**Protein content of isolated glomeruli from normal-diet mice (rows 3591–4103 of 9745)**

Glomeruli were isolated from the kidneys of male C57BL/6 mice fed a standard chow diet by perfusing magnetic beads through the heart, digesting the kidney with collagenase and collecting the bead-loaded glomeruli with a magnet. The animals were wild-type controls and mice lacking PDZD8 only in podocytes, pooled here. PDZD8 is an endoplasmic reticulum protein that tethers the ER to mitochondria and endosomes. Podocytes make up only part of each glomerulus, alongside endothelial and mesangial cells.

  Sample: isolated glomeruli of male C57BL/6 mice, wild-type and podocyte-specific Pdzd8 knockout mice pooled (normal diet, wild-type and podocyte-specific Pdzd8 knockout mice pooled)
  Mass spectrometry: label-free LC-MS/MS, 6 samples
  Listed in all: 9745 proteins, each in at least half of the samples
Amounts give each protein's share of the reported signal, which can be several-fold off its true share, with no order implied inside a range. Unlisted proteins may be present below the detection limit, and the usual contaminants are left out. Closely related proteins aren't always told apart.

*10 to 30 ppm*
  Aadat
  Abcb10
  Abtb2
  Acot8
  Acsf3
  Acvrl1
  Adam17
  Adh1
  Adrm1
  Adss1
  Afap1l1
  Agap1
  Agap3
  Agfg2
  Agpat1
  Ahcyl2
  Ak4
  Akap1
  Akr1b10
  Amot
  Amotl1
  Amotl2
  Amph
  Ankrd17
  Ankrd28
  Ankrd40
  Ap3s2
  Apc
  Arhgap25
  Arhgap27
  Arhgef5
  Arid2
  Arl6ip1
  Armh3
  Atp6v1b1
  Axl
  B3gat3
  B3glct
  Babam1
  Baiap2l1
  Bbs1
  Bcl2l13
  Bcl7c
  Becn1
  Bltp1
  Bltp3b
  Bmp2k
  Bola2
  Braf
  Brix1
  Btd
  Bysl
  C1qb
  C1qtnf1
  C2cd2
  C2cd2l
  C5
  Camk2g
  Capn7
  Carm1
  Casc3
  Ccny
  Ccnyl1
  Ccz1
  Cd2bp2
  Cdc14a
  Cdk5rap2
  Celf1
  Ces2g
  Cfap20
  Chd2
  Chd8
  Chm
  Chmp7
  Ciapin1
  Clcc1
  Cnnm3
  Coa3
  Cog8
  Commd2
  Commd3
  Commd4
  Commd5
  Comtd1
  Cox4i2
  Cpox
  Creld2
  Crim1
  Crlf3
  Cryab
  Cryzl1
  Ctc1
  Ctdspl
  Ctps1
  Ctr9
  Cuta
  Cwc27
  Cwf19l1
  Cxxc1
  Cyp51a1
  Cyp7b1
  Dap3
  Dars2
  Dcaf1
  Dctn5
  Ddrgk1
  Ddx27
  Ddx39a
  Denr
  Dgkd
  Dhcr7
  Dhodh
  Dhx57
  Diablo
  Dimt1
  Dnaaf5
  Dnmbp
  Dnttip2
  Dock10
  Dpp9
  Dtd1
  Dtna
  Dtnb
  Dtymk
  Dync1i1
  Dync2h1
  Echdc2
  Ecm1
  Edc3
  Eed
  Egln1
  Ehbp1
  Ehbp1l1
  Eif2b5
  Eif2d
  Eif4ebp2
  Eipr1
  Elovl5
  Emc8
  Endog
  Ep400
  Epb41
  Epha2
  Ephb4
  Epm2aip1
  Erbb2
  Erlin1
  Exosc2
  Exosc8
  Extl3
  F13a1
  Fam20b
  Fam50a
  Far1
  Fcgrt
  Fdps
  Fen1
  Fga
  Fgg
  Fli1
  Fmr1
  Folh1
  Foxk1
  Frmd6
  Fuca1
  Fut8
  Gaa
  Gab2
  Galk2
  Gas2
  Gcc1
  Gde1
  Ggct
  Gipc1
  Glcci1
  Gna12
  Gnai1
  Gramd4
  Gtf2f2
  H2-Q4
  Hcls1
  Hdac5
  Hdac7
  Hectd4
  Hecw2
  Helz2
  Hspb8
  Htatip2
  Hycc2
  Hypk
  Idi1
  Ifitm3
  Ift122
  Ift140
  Ift22
  Igf1r
  Igfbp5
  Igtp
  Ikbkg
  Ints7
  Ints8
  Ints9
  Iqsec2
  Itgb3
  Itgb4
  Kctd10
  Kdm5a
  Kgd4
  Kif1b
  Kifap3
  Klhl9
  Krt7
  Kyat1
  Lamtor2
  Las1l
  Lats1
  Lgals3bp
  Lig3
  Lipe
  Lpcat1
  Lsm2
  Lss
  Ltv1
  Lztfl1
  Macrod1
  Magi3
  Man2a2
  Map4k5
  Mcm3ap
  Mcmbp
  Mcur1
  Meaf6
  Med1
  Med12
  Med23
  Men1
  Mettl16
  Mfn1
  Mgat1
  Mgmt
  Mib1
  Mid1
  Mier1
  Mindy2
  Mlst8
  Mpdu1
  Mre11
  Mrpl13
  Mrpl44
  Mrpl47
  Mrps15
  Mrps22
  Mrps27
  Mrps30
  Mrps35
  Mta1
  Mtch2
  Mtmr6
  Mtmr9
  Mtnd4
  Mxra8
  Myo15a
  Myo7b
  Myo9b
  Naa10
  Naa20
  Nab1
  Nat2
  Nat8f1
  Nbeal2
  Ncam1
  Nckipsd
  Ncoa3
  Ndufa6
  Ndufab1
  Nek1
  Nelfe
  Nfic
  Nfyc
  Nhlrc3
  Nhsl2
  Nin
  Nme7
  Nop2
  Notch3
  Nqo1
  Nr2c2
  Nrf1
  Nucb2
  Nudt2
  Nup43
  Nup58
  Nutf2
  Nxn
  Odr4
  Osbpl7
  Otud6b
  P33monox
  P4ha2
  Pacs2
  Paip1
  Pak1ip1
  Pak4
  Paox
  Parg
  Pbdc1
  Pbxip1
  Pcbd1
  Pcbd2
  Pcf11
  Pdcl
  Pde8a
  Pfdn5
  Phax
  Phospho1
  Pigk
  Pigt
  Pin1
  Pir
  Pla2g15
  Plekha7
  Plekhf1
  Pogz
  Pold2
  Polr3a
  Pon3
  Pop1
  Ppip5k2
  Ppp1r12b
  Ppp1r8
  Ppp2r5b
  Ppp2r5e
  Ppp4c
  Ppp4r2
  Praf2
  Prg2
  Prkacb
  Prkcd
  Prps2
  Psat1
  Psmd10
  Psme4
  Pspc1
  Psph
  Ptar1
  Pten
  Ptges2
  Ptpn6
  Pus1
  Pym1
  Q80X32 UPF0461 protein C5orf24 homolog
  Rab27a
  Rab34
  Rab4a
  Rabggtb
  Rabif
  Rae1
  Ralgapa2
  Ranbp10
  Rapgef4
  Rbfox2
  Rbm26
  Rbms2
  Rbpj
  Rem1
  Rfc1
  Rfk
  Rgl1
  Rgl3
  Rilpl1
  Riox1
  Riox2
  Rmnd5a
  Rnaseh2a
  Rnf214
  Rnf31
  Rpp30
  Rps6ka1
  Rsf1
  Rtf1
  Rufy2
  Rufy3
  Rwdd1
  S100a1
  Samd4b
  Sap130
  Sap18
  Sbno1
  Scaf11
  Sccpdh
  Scyl1
  Sec11a
  Sec14l1
  Sec24d
  Selenoh
  Serinc1
  Serpine2
  Setdb1
  Sh2b1
  Sh2d3c
  Shprh
  Sin3b
  Sipa1l3
  Sirt5
  Slc25a45
  Slc30a1
  Slc33a1
  Slc37a4
  Slc6a6
  Smad4
  Smap1
  Smarcc1
  Smg1
  Smg8
  Smpd2
  Smug1
  Snf8
  Snx13
  Snx30
  Snx7
  Spag7
  Sptbn2
  Sptlc1
  Sra1
  Srpk2
  Srrm1
  Srsf4
  Srsf6
  Ssu72
  Stab1
  Stat2
  Stbd1
  Steap4
  Steep1
  Stk25
  Stom
  Stx8
  Stxbp5
  Sumo1
  Synpo2
  Tab1
  Tacc2
  Taf6
  Taf7
  Taok2
  Tap1
  Tbc1d4
  Tbcc
  Tbrg4
  Tcaf2
  Tdrd3
  Tgfbi
  Thbs1
  Tiprl
  Tmem182
  Tmem205
  Tmem209
  Tmf1
  Tmt1b
  Toe1
  Tpcn1
  Tpk1
  Tprg1l
  Tra2a
  Traf7
  Tram1
  Trim21
  Trim32
  Trim33
  Trim65
  Trir
  Trmt1l
  Trmt5
  Tspan4
  Tspan5
  Ttc7a
  Tut4
  Tyk2
  Uap1
  Ube2d1
  Ube2v2
  Uck1
  Ugdh
  Unc119b
  Uqcc1
  Uqcc2
  Virma
  Vkorc1l1
  Vps26c
  Vps37a
  Vps39
  Vrk3
  Washc1
  Wdr20
  Wdr3
  Wdr35
  Wdr5
  Wdr75
  Wdr77
  Wiz
  Wtap
  Wwp1
  Xirp1
  Xrcc1
  Yif1b
  Ythdc2
  Ythdf3
  Yy1
  Zbtb11
  Zcchc8
  Zfyve1
  Zmym4
  Znf335